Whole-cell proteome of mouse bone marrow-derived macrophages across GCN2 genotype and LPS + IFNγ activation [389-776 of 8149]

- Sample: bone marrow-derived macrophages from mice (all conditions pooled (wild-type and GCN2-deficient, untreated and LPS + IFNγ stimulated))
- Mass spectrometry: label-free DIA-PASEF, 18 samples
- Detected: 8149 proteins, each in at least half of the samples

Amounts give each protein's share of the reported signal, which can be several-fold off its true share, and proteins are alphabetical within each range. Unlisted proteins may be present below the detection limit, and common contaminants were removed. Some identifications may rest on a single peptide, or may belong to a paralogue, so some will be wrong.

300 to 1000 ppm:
- Abhd12
- Abracl
- Acaa1a
- Acadm
- Acin1
- Acot7
- Acp1
- Adh5
- Adss2
- Ahcy
- Ak2
- Akr1b7
- Alcam
- Anp32a
- Aprt
- Arf1
- Arf4
- Arhgap17
- Arl6ip5
- Arl8a
- Arpc1b
- Asah1
- Asph
- Atic
- Atox1
- Atp5me
- Atp5mg
- Atp5pd
- Atp5pf
- Atp5po
- Atp6v1c1
- Atp6v1e1
- Atp6v1f
- Atp6v1h
- B2m
- C4b
- Cacybp
- Capn2
- Capza1
- Capza2
- Casp1
- Cct4
- Cct5
- Cd44
- Cd63
- Cdc73
- Cept1
- Chtf8
- Copa
- Copb2
- Coro1b
- Coro7
- Cox5a
- Cox6c
- Cox7c
- Creg1
- Cycs
- Cyfip1
- Dad1
- Dars1
- Dctn2
- Ddt
- Ddx39a
- Ddx3x
- Dlat
- Dld
- Dnm2
- Dock2
- Dync1li1
- Eef1b
- Ehd1
- Eif2s1
- Eif2s2
- Eif4a2
- Eif4h
- Eif5a
- Elavl1
- Etf1
- Etfa
- F13a1
- Fabp4
- Fasn
- Fen1
- Fh
- G3bp2
- Ganab
- Gba1
- Gclm
- Get3
- Gmfb
- Gna13
- Gnai2
- Gnb1
- Gng12
- Gnpda1
- Gns
- Gpi
- Gsr
- Gstm2
- H1-1
- H1-2
- Hadh
- Hadha
- Hars1
- Hmgb2
- Hmox1
- Hnrnpa1
- Hnrnph2
- Hnrnpl
- Hnrnpul2
- Hp1bp3
- Hpcal1
- Hsd17b12
- Huwe1
- Ifi204
- Ifitm2
- Impa1
- Ipo5
- Itgam
- Itgb1
- Khsrp
- Lamtor1
- Lasp1
- Lnpep
- Lpxn
- M6pr
- Manf
- Map4
- Mapk1
- Mapk3
- Mtdh
- Mvp
- Myl1/Myl3
- Naa40
- Naca
- Nans
- Nap1l1
- Napa
- Nars1
- Nbea
- Ncstn
- Ndufa4
- Nherf1
- Nme2
- Nono
- Npc1
- Nsf
- Nucks1
- Nudc
- Nudt3
- Nup153
- Nup85
- Oas1a
- Osbpl8
- Ostf1
- Pa2g4
- Paics
- Pak2
- Pdcd6ip
- Pdha1
- Pfkp
- Pgls
- Pgrmc2
- Phf5a
- Pitpna
- Pld3
- Plekho2
- Polr2a
- Ppp1cb
- Ppp2r1a
- Prep
- Prkar1a
- Psma1
- Psma2
- Psma5
- Psma6
- Psmb10
- Psmb2
- Psmc3
- Psmd11
- Psme2
- Ptbp1
- Ptms
- Ptpa
- Rab14
- Rab22a
- Rab5c
- Ralb
- Ralbp1
- Raly
- Ranbp1
- Rap1b
- Rap2a
- Rars1
- Rbm25
- Rbm3
- Rnf213
- Rpl10
- Rpl11
- Rpl12
- Rpl14
- Rpl18a
- Rpl3
- Rpl30
- Rpl34
- Rpl35
- Rplp1
- Rps10
- Rps26
- Rsu1
- S100a11
- Sars1
- Scp2
- Sec23b
- Sgpl1
- Shmt2
- Slc25a11
- Slc25a12
- Snrnp70
- Srm
- Srsf7
- St13
- Stt3a
- Stx7
- Sugt1
- Tcirg1
- Thbs1
- Tmed10
- Tmed9
- Tmem43
- Tns1
- Tor1aip1
- Tpp2
- Trap1
- Trex1
- Trim28
- Tubal3
- Tufm
- Twf1
- Txndc17
- Txnl1
- Txnrd1
- U2af2
- U2surp
- Ube2d3/Ube2d2
- Ube2i
- Uchl1
- Uggt1
- Ugt1a7
- Umps
- Usp5
- Vdac1
- Vdac3
- Vps4b
- Vwa8
- Wasf2
- Xdh
- Ywhab

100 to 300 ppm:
- Ankhd1
- Ap2b1
- Ap2m1
- Ap3b1
- Arcn1
- Arhgap1
- Arhgdib
- Bax
- Casp8
- Cbr1
- Cct7
- Cdc37
- Chil3
- Copb1
- Copg1
- Coro1c
- Cpne3
- Cybb
- Dbi
- Ddx21
- Dhfr
- Dmxl1
- Dnajc13
- Dnase2
- Dpp3
- Dpp7
- Ehd3
- Eif2s3x
- Eif3f
- Emb
- Erh
- Ewsr1
- Fabp3
- Fbl
- Fcgr1
- Flnb
- Fnbp1
- Gm2a
- Gse1
- H2-K1
- Hdgf
- Hnrnpa0
- Hnrnph1
- Hspa2
- Hyou1
- Iars1
- Idh3a
- Ifi47
- Immt
- Impdh2
- Kcna10
- Kpnb1
- Lman2
- Lsp1
- Mbnl1
- Mcm7
- Mthfd1
- Mtif2
- Mtpn
- Mug1
- Myg1
- Myo1c
- Nap1l4
- Ncf4
- Nckap1l
- Niban1
- Nmt1
- Nras
- Oasl1
- Oat
- Ogdh
- Ola1
- Ostc
- Pacsin2
- Pcnp
- Pdlim5
- Pepd
- Phb2
- Pld4
- Plek
- Plin3
- Ppa1
- Prex1
- Prkcd
- Prl7c1
- Psat1
- Psmb1
- Psmb6
- Psmc2
- Psmc6
- Psmd14
- Qdpr
- Qki
- Rab1b
- Rab35
- Rab8b
- Rala
- Rbm39
- Rcc2
- Renbp
- Rpl28
- Rpl5
- Rpn2
- Rrbp1
- Rtn3
- S100a13
- Sdf2l1
- Sdhb
- Serbp1
- Serpinb9
- Set
- Sf3b1
- Slc25a24
- Snap23
- Snrpa1
- Srsf3
- Ssb
- Thrap3
- Tmod3
- Tmsb10
- Tpm4
- Txndc5
- Ufm1
- Ugp2
- Uqcrfs1
- Usp14
- Wars1
- Wipf1
- Ywhaq
- Zyx